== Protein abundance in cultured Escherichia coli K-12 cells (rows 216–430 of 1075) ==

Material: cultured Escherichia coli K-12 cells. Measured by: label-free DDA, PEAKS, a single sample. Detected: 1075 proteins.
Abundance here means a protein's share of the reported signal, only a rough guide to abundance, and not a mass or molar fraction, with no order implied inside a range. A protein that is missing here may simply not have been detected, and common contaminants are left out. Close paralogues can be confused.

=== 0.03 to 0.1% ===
• Acetate kinase (ackA)
• Acetyl-coenzyme A synthetase (acs)
• Glucose-1-phosphatase (agp)
• Aerobic respiration control protein ArcA (arcA)
• Argininosuccinate synthase (argG)
• Shikimate kinase 1 (aroK)
• Asparagine--tRNA ligase (asnS)
• Periplasmic beta-glucosidase (bglX)
• DNA-binding transcriptional dual regulator CRP (crp)
• D-alanyl-D-alanine carboxypeptidase DacA (dacA)
• D-alanyl-D-alanine carboxypeptidase DacC (dacC)
• 2,3,4,5-tetrahydropyridine-2,6-dicarboxylate N-succinyltransferase (dapD)
• Periplasmic pH-dependent serine endoprotease DegQ (degQ)
• Thiol:disulfide interchange protein DsbA (dsbA)
• Thiol:disulfide interchange protein DsbC (dsbC)
• Deoxyuridine 5'-triphosphate nucleotidohydrolase (dut)
• KHG/KDPG aldolase (eda)
• 3-hydroxydecanoyl-[acyl-carrier-protein] dehydratase (fabA)
• Flavodoxin 1 (fldA)
• Flagellar basal-body rod protein FlgG (flgG)
• Ferric uptake regulation protein (fur)
• Protein GlcG (glcG)
• Glutamine synthetase (glnA)
• 6-phosphogluconate dehydrogenase, decarboxylating (gnd)
• Protein GnsB (gnsB)
• Protein GrpE (grpE)
• Modulator of FtsH protease HflK (hflK)
• RNA-binding protein Hfq (hfq)
• 33 kDa chaperonin (hslO)
• Translation initiation factor IF-2 (infB)
• Translation initiation factor IF-3 (infC)
• Cysteine desulfurase IscS (iscS)
• 3-isopropylmalate dehydratase large subunit (leuC)
• Outer-membrane lipoprotein carrier protein (lolA)
• Lipopolysaccharide export system protein LptA (lptA)
• Leucine-responsive regulatory protein (lrp)
• Lysine--tRNA ligase (lysS)
• Glucans biosynthesis protein G (mdoG)
• Septum site-determining protein MinD (minD)
• Intermembrane phospholipid transport system binding protein MlaC (mlaC)
• Peptide methionine sulfoxide reductase MsrB (msrB)
• Oxygen-insensitive NAD(P)H nitroreductase (nfsB)
• Murein hydrolase activator NlpD (nlpD)
• NADH-quinone oxidoreductase subunit E (nuoE)
• Transcription termination/antitermination protein NusG (nusG)
• Osmotically-inducible putative lipoprotein OsmE (osmE)
• Cytosol non-specific dipeptidase (pepD)
• Formate acetyltransferase 1 (pflB)
• Peptide chain release factor RF2 (prfB)
• Phosphoenolpyruvate-protein phosphotransferase (ptsI)
• Phosphoribosylaminoimidazole-succinocarboxamide synthase (purC)
• Ribokinase (rbsK)
• Outer membrane lipoprotein RcsF (rcsF)
• 2-iminobutanoate/2-iminopropanoate deaminase (ridA)
• Cytoskeleton protein RodZ (rodZ)
• Large ribosomal subunit protein uL16 (rplP)
• Large ribosomal subunit protein bL21 (rplU)
• Large ribosomal subunit protein bL27 (rpmA)
• Large ribosomal subunit protein bL31 (rpmE)
• DNA-directed RNA polymerase subunit beta' (rpoC)
• Small ribosomal subunit protein uS4 (rpsD)
• Small ribosomal subunit protein uS9 (rpsI)
• Small ribosomal subunit protein uS14 (rpsN)
• Small ribosomal subunit protein bS18 (rpsR)
• Small ribosomal subunit protein bS21 (rpsU)
• Protein-export membrane protein SecG (secG)
• D-3-phosphoglycerate dehydrogenase (serA)
• Stringent starvation protein A (sspA)
• Methyl-accepting chemotaxis protein IV (tap)
• Sec-independent protein translocase protein TatB (tatB)
• Thiazole synthase (thiG)
• Bifunctional aspartokinase/homoserine dehydrogenase 1 (thrA)
• Transketolase 1 (tktA)
• Uracil phosphoribosyltransferase (upp)
• Protein UshA (ushA)
• NAD(P)H dehydrogenase (quinone) (wrbA)
• UPF0325 protein YaeH (yaeH)
• Sec translocon accessory complex subunit YajC (yajC)
• Uncharacterized lipoprotein YdcL (ydcL)
• Ancillary SecYEG translocon subunit (yfgM)

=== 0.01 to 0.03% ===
• Isocitrate lyase (aceA)
• Pyruvate dehydrogenase E1 component (aceE)
• Dihydrolipoyllysine-residue acetyltransferase component of pyruvate dehydrogenase complex (aceF)
• Bifunctional aldehyde-alcohol dehydrogenase AdhE (adhE)
• Adenine phosphoribosyltransferase (apt)
• Acetylglutamate kinase (argB)
• Argininosuccinate lyase (argH)
• Phospho-2-dehydro-3-deoxyheptonate aldolase, Phe-sensitive (aroG)
• Chaperone protein ClpB (clpB)
• ATP-dependent Clp protease ATP-binding subunit ClpX (clpX)
• Chaperedoxin (cnoX)
• Copper-exporting P-type ATPase (copA)
• 2',3'-cyclic-nucleotide 2'-phosphodiesterase/3'-nucleotidase (cpdB)
• Protein CreA (creA)
• Cytochrome bo(3) ubiquinol oxidase subunit 2 (cyoA)
• Sulfite reductase [NADPH] hemoprotein beta-component (cysI)
• Cysteine synthase B (cysM)
• Sulfate adenylyltransferase subunit 1 (cysN)
• Cell division protein DamX (damX)
• 4-hydroxy-tetrahydrodipicolinate synthase (dapA)
• PEP-dependent dihydroxyacetone kinase, dihydroxyacetone-binding subunit DhaK (dhaK)
• Chaperone protein DnaJ (dnaJ)
• Outer membrane lipoprotein DolP (dolP)
• Thiol:disulfide interchange protein DsbG (dsbG)
• Iron uptake system component EfeO (efeO)
• Iron-sulfur cluster insertion protein ErpA (erpA)
• 3-oxoacyl-[acyl-carrier-protein] synthase 2 (fabF)
• Beta-ketoacyl-[acyl-carrier-protein] synthase III (fabH)
• Ferrienterobactin receptor (fepA)
• Flagellar basal body rod protein FlgB (flgB)
• Flagellar basal-body rod protein FlgC (flgC)
• Flagellar basal-body rod protein FlgF (flgF)
• Flagellar transcriptional regulator FlhD (flhD)
• Flagellar M-ring protein (fliF)
• Flagellar motor switch protein FliG (fliG)
• Flagellar assembly protein FliH (fliH)
• ATP-dependent zinc metalloprotease FtsH (ftsH)
• UTP--glucose-1-phosphate uridylyltransferase (galU)
• Nitrogen regulatory protein GlnK (glnK)
• Glutamate synthase [NADPH] large chain (gltB)
• Glutamate synthase [NADPH] small chain (gltD)
• Glycine--tRNA ligase alpha subunit (glyQ)
• Glycine--tRNA ligase beta subunit (glyS)
• Phosphoheptose isomerase (gmhA)
• Glutaredoxin 3 (grxC)
• Glutathione S-transferase GstA (gstA)
• Inosine-5'-monophosphate dehydrogenase (guaB)
• GMP reductase (guaC)
• Glutamate-1-semialdehyde 2,1-aminomutase (hemL)
• Histidinol-phosphate aminotransferase (hisC)
• Imidazole glycerol phosphate synthase subunit HisH (hisH)
• DNA-binding protein HU-beta (hupB)
• Integration host factor subunit beta (ihfB)
• Dihydroxy-acid dehydratase (ilvD)
• Branched-chain-amino-acid aminotransferase (ilvE)
• Translation initiation factor IF-1 (infA)
• HTH-type transcriptional regulator IscR (iscR)
• Catalase-peroxidase (katG)
• 2-isopropylmalate synthase (leuA)
• Metalloprotease LoiP (loiP)
• Outer-membrane lipoprotein LolB (lolB)
• LPS-assembly lipoprotein LptE (lptE)
• Lysine-sensitive aspartokinase 3 (lysC)
• Mannose-6-phosphate isomerase (manA)
• PTS system mannose-specific EIIAB component (manX)
• 5,10-methylenetetrahydrofolate reductase (metF)
• Cell shape-determining protein MreB (mreB)
• NH(3)-dependent NAD(+) synthetase (nadE)
• Outer membrane protein W (ompW)
• Osmotically-inducible protein Y (osmY)
• Peptidase B (pepB)
• Polyribonucleotide nucleotidyltransferase (pnp)
• NAD(P) transhydrogenase subunit alpha (pntA)
• NAD(P) transhydrogenase subunit beta (pntB)
• Peptidyl-prolyl cis-trans isomerase C (ppiC)
• Phosphoenolpyruvate synthase (ppsA)
• Probable zinc protease PqqL (pqqL)
• Tail-specific protease (prc)
• Pyrroline-5-carboxylate reductase (proC)
• Phage shock protein A (pspA)
• Thiosulfate sulfurtransferase PspE (pspE)
• Adenylosuccinate synthetase (purA)
• Phosphoribosylformylglycinamidine cyclo-ligase (purM)
• 30S ribosome-binding factor (rbfA)
• 3,4-dihydroxy-2-butanone 4-phosphate synthase (ribB)
• 6,7-dimethyl-8-ribityllumazine synthase (ribE)
• Ribosome maturation factor RimM (rimM)
• Endolytic peptidoglycan transglycosylase RlpA (rlpA)
• Large ribosomal subunit protein uL14 (rplN)
• Large ribosomal subunit protein bL17 (rplQ)
• Large ribosomal subunit protein bL32 (rpmF)
• RNA polymerase sigma factor RpoD (rpoD)
• Small ribosomal subunit protein uS19 (rpsS)
• Regulator of ribonuclease activity A (rraA)
• Sulfate-binding protein (sbp)
• Protein translocase subunit SecD (secD)
• Negative modulator of initiation of replication (seqA)
• Phosphoserine aminotransferase (serC)
• Transcriptional regulator SlyA (slyA)
• Single-stranded DNA-binding protein (ssb)
• Thioesterase 1/protease 1/lysophospholipase L1 (tesA)
• Pole-localizer protein TmaR (tmaR)
• Triosephosphate isomerase (tpiA)
• Tryptophan synthase beta chain (trpB)
• Thioredoxin reductase (trxB)
• Tyrosine--tRNA ligase (tyrS)
• sn-glycerol-3-phosphate-binding periplasmic protein UgpB (ugpB)
• Universal stress protein F (uspF)
• Chain length determinant protein (wzzB)
• Probable L,D-transpeptidase YbiS (ybiS)
• Uncharacterized lipoprotein YbjP (ybjP)
• Protein YcgL (ycgL)
• Ribosome-binding ATPase YchF (ychF)
• Protein YchN (ychN)
• Bifunctional polyhydroxybutyrate synthase / ABC transporter periplasmic binding protein (ydcS)
• Uncharacterized protein YddB (yddB)
• Uncharacterized sulfatase YdeN (ydeN)
• NADP-dependent 3-hydroxy acid dehydrogenase YdfG (ydfG)
• Putative NAD(P)H nitroreductase YdjA (ydjA)
• Putative glucose-6-phosphate 1-epimerase (yeaD)
• Probable transcriptional regulatory protein YebC (yebC)
• Uncharacterized lipoprotein YedD (yedD)
• Putative sulfur carrier protein YedF (yedF)
• UPF0304 protein YfbU (yfbU)
• Uncharacterized protein YfeY (yfeY)
• UPF0149 protein YgfB (ygfB)
• Uncharacterized protein YgiM (ygiM)
• Protein YhjJ (yhjJ)
• Uncharacterized protein YiaF (yiaF)
• Uncharacterized protein YibN (yibN)
• Membrane protein insertase YidC (yidC)
• Uncharacterized protein YkfB (ykfB)
• UPF0482 protein YnfB (ynfB)
• RutC family protein YoaB (yoaB)
• Cell division protein ZipA (zipA)